Cdc26 Anaphase-promoting complex subunit CDC26 in Mus musculus

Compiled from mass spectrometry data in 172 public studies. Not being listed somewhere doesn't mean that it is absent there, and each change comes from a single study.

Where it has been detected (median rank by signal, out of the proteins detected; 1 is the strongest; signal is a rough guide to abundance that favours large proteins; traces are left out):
spinal cord stem cell cultures: #850 of 7700 (1 study)
ovary: #1100 of 7900 (1 study)
lung adenocarcinoma cells: #1200 of 5500 (1 study)
MIN6 cells: #1600 of 8300 (1 study)
pancreatic epithelial cells: #1300 of 5400 (1 study)
cortex: #1900 of 6700 (1 study)
hematopoietic progenitor cells: #1900 of 6600 (1 study)
hepatoma cells: #2300 of 8600 (1 study)
hippocampal neurons: #2300 of 8000 (1 study)
renal proximal tubule cells: #1200 of 2000 (1 study)
T cells: #2400 of 7400 (1 study)
lens: #1600 of 3200 (1 study)
embryonic cerebral cortex: #2400 of 6200 (2 studies, 1400 to 3400)
colon: #3100 of 9400 (2 studies, 1200 to 4900)
pancreatic cancer cells: #2700 of 7100 (1 study)
mast cells: #2600 of 6600 (1 study)
blood progenitor cells: #2900 of 8300 (1 study)
femur: #2600 of 6200 (1 study)
small cell lung cancer cells: #2500 of 5700 (1 study)
soleus muscle: #2000 of 3800 (2 studies, 990 to 3100)
Th2 cells: #2800 of 7200 (1 study)
Hoxb8-derived macrophages: #2400 of 5100 (2 studies, 2100 to 2700)
peritoneal macrophages: #2800 of 6800 (1 study)
skeletal muscle: #3000 of 7500 (2 studies, 2300 to 3600)
embryonic fibroblasts: #2800 of 6500 (10 studies, middle half 2200 to 4100)
forearm bone: #2700 of 6400 (1 study)
neuroblastoma tumor: #3100 of 8200 (2 studies, 1800 to 4500)
neocortex: #2500 of 5100 (1 study)
pluripotent stem cells: #3000 of 7000 (1 study)
pelvis: #2800 of 6100 (1 study)
primary myoblasts: #2900 of 6000 (1 study)
retina: #2500 of 4400 (3 studies, 2100 to 4500)
skin: #2700 of 5500 (2 studies, 1900 to 3600)
iKras PDAC cells: #2700 of 5100 (1 study)
gonadal white adipocytes: #3300 of 7600 (1 study)
intestine: #3400 of 7800 (2 studies, 2300 to 4400)
astrocytes: #3200 of 6800 (2 studies, 2600 to 3700)
cortical neurons: #3100 of 6500 (4 studies, 1200 to 3500)
NIH-3T3 cells: #3200 of 6800 (2 studies, 2500 to 3800)
embryonic stem cells: #2900 of 5400 (16 studies, middle half 2400 to 4200)
hepatocytes: #2800 of 5300 (2 studies, 2000 to 3700)
cerebellum: #3100 of 6300 (2 studies, 3000 to 3300)
spleen: #3600 of 8100 (4 studies, 3100 to 5700)
BV-2 cells: #3400 of 7100 (2 studies, 2800 to 3900)
fibroblasts: #3600 of 7900 (1 study)
somites: #3600 of 7500 (1 study)
Hoxb8 progenitor cells: #2900 of 4800 (1 study)
hippocampus: #3500 of 7000 (2 studies, 1900 to 5000)
spermatogonia: #2800 of 4600 (1 study)
CD8+ T cells: #3500 of 6900 (6 studies, 2700 to 3900)
heart: #2900 of 4900 (5 studies, 2400 to 4000)
cortical GFP-negative cells: #2900 of 4700 (1 study)
cardiac outflow tract: #3300 of 6200 (1 study)
mammary xenograft tumor (Homo sapiens with Mus musculus): #3800 of 8100 (1 study)
posterior presomitic mesoderm: #3600 of 7400 (1 study)
thymus: #3800 of 7900 (2 studies, 2700 to 4900)
preMegE bone marrow progenitors: #2800 of 4200 (1 study)
lung: #3500 of 6500 (6 studies, 570 to 5600)
immortalized bone marrow-derived macrophages: #2900 of 4400 (1 study)
anterior presomitic mesoderm: #3800 of 7500 (1 study)
skin fibroblasts: #3200 of 5400 (1 study)
brain endothelial cells: #2900 of 4300 (1 study)
pericytes: #3100 of 5000 (1 study)
preCFU-E bone marrow progenitors: #3000 of 4400 (1 study)
Hepa 1-6 cells: #3900 of 7800 (1 study)
microglia: #3500 of 6300 (5 studies, 3000 to 4200)
E0771 cells: #3500 of 6000 (1 study)
diaphragm: #3600 of 6100 (1 study)
large intestine: #4000 of 7300 (1 study)
liver: #3800 of 6600 (9 studies, middle half 3400 to 4100)
glomerulus: #4000 of 7400 (2 studies, 3200 to 4800)
BMA3.1A7 cells: #3500 of 5500 (1 study)
calvaria: #3200 of 4600 (1 study)
kidney: #3800 of 6400 (4 studies, 1200 to 4000)
cytotoxic T cells: #3500 of 5500 (2 studies, 3300 to 3800)
pancreatic islets: #4000 of 7000 (2 studies, 3700 to 4200)
mIMCD3 cells: #3500 of 5400 (1 study)
Ba/F3 cells: #3700 of 5700 (1 study)
glomeruli: #4800 of 9700 (1 study)
brain: #4300 of 7600 (8 studies, middle half 3500 to 5400)
hypothalamus: #4000 of 6700 (4 studies, 3000 to 4500)
embryo head: #4200 of 7400 (1 study)
bone marrow-derived macrophages: #4200 of 7200 (2 studies, 4000 to 4400)
gonadal adipose tissue: #4100 of 6400 (1 study)
B16-F10 cells: #4400 of 7400 (1 study)
kidney tubules: #4200 of 6600 (1 study)
MutuDC cells: #4100 of 6400 (1 study)
colon epithelium (Mus musculus with Citrobacter rodentium): #4100 of 6300 (1 study)
cerebral cortex: #4300 of 6900 (6 studies, 2700 to 5000)
epididymal white adipose tissue: #4100 of 6100 (2 studies, 3200 to 5000)
testis: #5200 of 8400 (3 studies, 2200 to 6600)
forebrain: #4900 of 7600 (1 study)
bone marrow inflammatory monocytes: #4600 of 6700 (1 study)
pancreas: #5300 of 7900 (1 study)
kidney glomerulus: #5900 of 8800 (1 study)
thalamus: #6100 of 8800 (1 study)

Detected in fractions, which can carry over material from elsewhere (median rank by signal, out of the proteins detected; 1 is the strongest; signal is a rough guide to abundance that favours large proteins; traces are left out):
embryonic stem cells, nucleus: #560 of 3100 (1 study)
kidney, nuclear extract: #1200 of 7200 (1 study)
lung, nuclear extract: #1500 of 7400 (1 study)

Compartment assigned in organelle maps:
cytoplasm (UniProt gives nucleus): liver

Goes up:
primary B cells from mouse lymph nodes; activated vs naive: 2.9-fold (n=3)
B cells purified from lymph nodes of adult C57BL/6 mice; anti-CD40 + IL-4 (40 h) vs naive: 2-fold (n=3)
B cells purified from lymph nodes of adult C57BL/6 mice; anti-IgM (40 h) vs naive: 2.4-fold (n=3)
B cells purified from lymph nodes of adult C57BL/6 mice; anti-IgM + anti-CD40 (40 h) vs naive: 2.6-fold (n=3)
B cells purified from lymph nodes of adult C57BL/6 mice; anti-IgM + anti-CD40 + IL-4 (40 h) vs naive: 2.1-fold (n=3)
B cells purified from lymph nodes of adult C57BL/6 mice; anti-IgM + IL-4 (40 h) vs naive: 1.6-fold (n=3)
mouse embryonic fibroblasts and early iPSC colonies during reprogramming with Yamanaka factors; CYLD-deficient vs wild-type, day 3 of reprogramming: 1.6-fold (n=3)
livers of adult female mice after 24 h fasting; hepatocyte Tsc1 knockout with RagA GTP vs wild type: 1.4-fold (n=4)
polysome fraction from neocortex of CD-1 mice; E17 vs E15.5: 1.8-fold (n=3)
cultured neural progenitor cells from embryonic mouse telencephalon (Ap2m1 lox/lox CAG-Cre-ER) at day in vitro 3; Ap2m1 knockout (tamoxifen) vs wild type (ethanol): quantified only in AP-2 KO (n=3)
NIH3T3 mouse fibroblast stable clones expressing human Erk1; day 3 vs day 1 after plating, Erk1 R84S: 1.9-fold (n=3)

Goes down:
B cells purified from lymph nodes of adult C57BL/6 mice; anti-CD40 (40 h) vs naive: 2.2-fold (n=3)
cytoplasmic fraction of bone marrow cells from INR leukemic mice co-cultured with bone marrow endothelial cells; Compound 27 Elovl1 inhibitor (5 days) vs vehicle: 1.5-fold (n=3)
CD8+ T cells from wild-type mice; CD3/CD28 stimulation for 48 h vs not stimulated, Foxk1 knockout: 2.4-fold (n=4)
mouse Hepa1-6 hepatoma cells; 6-AN/Cys@ZIF-8 (24 h) vs untreated: 1.7-fold (n=4)
neutrophils differentiated from mouse Hoxb8 cells for 4 days vs mouse Hoxb8 cell-derived progenitors, before differentiation; day 4 neutrophils vs day 0 progenitors, control cells: quantified only in d0 control (n=3)
immortalized bone-marrow-derived macrophages from mice; Pam3CSK4 priming then transfected lipid IVa vs untreated: quantified only in Untreated (n=3)
kidney of male mice; ischemia-reperfusion injury vs sham, both on methionine-deprived diet: 2-fold (n=3)
whole lenses of postnatal day 1 C57BL/6J mice vs whole lenses of embryonic day 15.5 C57BL/6J mice; postnatal day 1 vs embryonic day 15.5, wild type: 1.6-fold (n=3)
whole lenses of postnatal day 30 C57BL/6J mice vs whole lenses of postnatal day 1 C57BL/6J mice; postnatal day 30 vs postnatal day 1, wild type: 2.1-fold (n=3)
mouse embryonic fibroblast (MEF) cells; osmotic stress (sucrose 450 mosm/L, 24 h) vs control medium, both Bpgm knockdown: quantified only in siBPGM control (n=5)
primary hepatocytes isolated from liver of adult male C57BL/6NTac mice and 2D-cultured vs liver of adult male C57BL/6NTac mice; 24 h 2D culture of primary hepatocytes vs whole liver: 3.7-fold (n=8)
primary myoblasts isolated from mouse gastrocnemius muscle and expanded in culture; ERK inhibitor (24 h) vs DMSO: quantified only in DMSO control (n=3)

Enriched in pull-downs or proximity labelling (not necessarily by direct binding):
biotin-phenol proximity-labeled streptavidin pull-downs from AAV-infected primary mouse cortical neurons; APEX2-CDK3 proximity labeling vs control AAV: quantified only in APEX2-CDK3 (n=3)

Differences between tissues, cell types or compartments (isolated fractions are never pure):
Mus musculus; GFP-positive interneurons vs GFP-negative cells, both sham: 2.4-fold higher (n=6)
Mus musculus nuclear extract; kidney vs liver, ZT4: 2.4-fold higher (n=3)
Mus musculus nuclear extract; kidney vs liver, ZT7: 2-fold higher (n=3)
Mus musculus nuclear extract; lung vs liver, ZT7: 2.1-fold higher (n=3)